Title: Metabolite changes in Saccharomyces cerevisiae sam1 sam2 double-knockout cells 4 h after S-adenosylmethionine withdrawal

Yeast lacking both SAM synthetase genes, SAM1 and SAM2, depend on S-adenosylmethionine (SAM) supplied in the medium. CEN.PK double-knockout cells grown with SAM were washed into synthetic defined medium without it and sampled 4 h later, for comparison with cells at the time of the switch. Loss of SAM is proposed to limit protein lipoylation, which the pyruvate dehydrogenase complex and the TCA-cycle 2-oxoglutarate dehydrogenase complex require.

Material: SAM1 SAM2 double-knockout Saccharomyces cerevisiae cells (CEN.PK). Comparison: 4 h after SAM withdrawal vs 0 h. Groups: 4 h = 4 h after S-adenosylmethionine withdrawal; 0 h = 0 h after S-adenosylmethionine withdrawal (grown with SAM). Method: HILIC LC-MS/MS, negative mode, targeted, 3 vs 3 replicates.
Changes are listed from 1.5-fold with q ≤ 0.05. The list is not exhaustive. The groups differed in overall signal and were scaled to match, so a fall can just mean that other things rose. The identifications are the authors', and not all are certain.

Of 123 compounds tested, 22 were higher and 10 lower in “4 h” than in “0 h”.

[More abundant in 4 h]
Molecule	Factor
Uridine	28×
Trehalose	24×
Carbamoyl phosphate	14×
Uracil	8.8×
Fumaric acid	5.4×
Malic acid	5.1×
2-Oxoisovaleric acid	4.5×
cis-Aconitic acid	3.9×
Aminoadipic acid	3.6×
Kynurenic acid	3.3×
Pantothenic acid	3.2×
Phenyllactic acid	3×
dGDP	3×
Adenosine 5'-phosphosulfate	2.7×
IDP	2.6×
Allantoic acid	2.4×
UDP-glucose	2×
UDP	1.9×
Quinolinic acid	1.9×
Deoxyribose 1-phosphate	1.8×
NADP+	1.7×

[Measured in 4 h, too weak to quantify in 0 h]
Molecule	Replicates detected
dTDP	3/3

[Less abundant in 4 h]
Name	Factor
Shikimate 3-phosphate	8.6×
Orotic acid	7.4×
Inosine	5×
4-Aminobenzoic acid	4.6×
Hypoxanthine	4.5×
2-Oxo-4-methylthiobutanoic acid	4.1×
2-Isopropylmalic acid	3.4×
2-Hydroxyphenylacetic acid	2.5×
S-Adenosylhomocysteine	2.5×
1,3-Bisphosphoglyceric acid	2×

Pyrimidine metabolism shifts strongly: carbamoyl phosphate, uridine and uracil rise, while orotic acid falls. Fumarate, malate and cis-aconitate also accumulate, along with trehalose. The comparison is with cells before withdrawal, so changes from time in fresh medium are mixed in.